**LPE O-22:2**

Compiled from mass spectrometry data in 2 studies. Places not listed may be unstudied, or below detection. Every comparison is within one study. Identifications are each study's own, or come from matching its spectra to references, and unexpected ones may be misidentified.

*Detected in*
- feces (Mus musculus) | 1 study
- small intestine (Mus musculus) | 1 study
- cerebral cortex (Mus musculus) | 1 study
- liver (Mus musculus) | 1 study

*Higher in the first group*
- cerebral cortex of male C57BL/6J mice; aged (112 weeks) vs young (8 weeks): 2-fold (n=5)